Vitis vinifera Ribonuclease (VIT_00s0283g00020) [D7TYP5]

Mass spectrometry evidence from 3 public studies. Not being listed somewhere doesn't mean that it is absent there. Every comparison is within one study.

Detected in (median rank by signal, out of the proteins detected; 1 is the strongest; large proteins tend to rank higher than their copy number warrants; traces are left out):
• berry mesocarp: rank 200 of 1400 (1 study)
• berry skin (Vitis vinifera with Vitis berlandieri with Vitis riparia): rank 420 of 1000 (1 study)
• young leaf (Vitis vinifera with Grapevine red blotch virus): rank 660 of 2400 (1 study)
• leaf petiole (Vitis vinifera with Grapevine red blotch virus): rank 900 of 4000 (1 study)
• berry skin (Vitis vinifera with Vitis labrusca): rank 420 of 820 (1 study)
• berry skin: rank 480 of 1000 (1 study)
• young leaf: rank 780 of 2400 (1 study)
• leaf petiole: rank 1200 of 3900 (1 study)
• leaf: rank 1700 of 2900 (1 study)
• leaf (Vitis vinifera with Grapevine red blotch virus): rank 1800 of 3000 (1 study)